CCC2 Copper-transporting ATPase in Saccharomyces cerevisiae

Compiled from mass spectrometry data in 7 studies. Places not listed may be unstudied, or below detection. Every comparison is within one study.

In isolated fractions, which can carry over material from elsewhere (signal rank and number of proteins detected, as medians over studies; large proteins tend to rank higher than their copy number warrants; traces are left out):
• cultured cells, ER membranes, Rtn1 immunoisolation	#660 of 2300 (1 study)

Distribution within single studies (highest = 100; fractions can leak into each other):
• fractions of cultured cells: 24,000 g pellet 100, 12,000 g pellet 84, 6,000 g pellet 22, 78,000 g pellet 11, down to 3,000 g pellet 4

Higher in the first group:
• vps1 deletion vs wild type [vacuoles isolated from Saccharomyces cerevisiae cells]: 5.4x (n=3)

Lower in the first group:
• nitrogen limitation (C/N 50) vs carbon limitation [Saccharomyces cerevisiae chemostat cultures at dilution rate 0.2 per hour]: 1.5x (n=2)
• ups1Δ vs wild type [Saccharomyces cerevisiae cells grown in synthetic complete glucose medium]: 2.4x (n=4)
• desiccated and rehydrated soluble fraction vs total lysate [clarified lysate of Saccharomyces cerevisiae BY4742 cells from log-phase culture]: 1.6x (n=3)

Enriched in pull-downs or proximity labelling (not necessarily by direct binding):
• ALFA-tagged Lcb1 lacking transmembrane helix 1 pull-down vs untagged control pull-down [anti-ALFA pull-downs from Saccharomyces cerevisiae cells]: 3.1x (n=3)

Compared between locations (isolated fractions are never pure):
• Elo3-isolated ER membranes vs whole cell lysate [Saccharomyces cerevisiae cells expressing Elo3 bait grown in SCD complete medium]: 16x higher (n=3)
• Rtn1-isolated ER membranes vs whole cell lysate [Saccharomyces cerevisiae cells expressing Rtn1 bait grown in SCD complete medium]: 14x higher (n=3)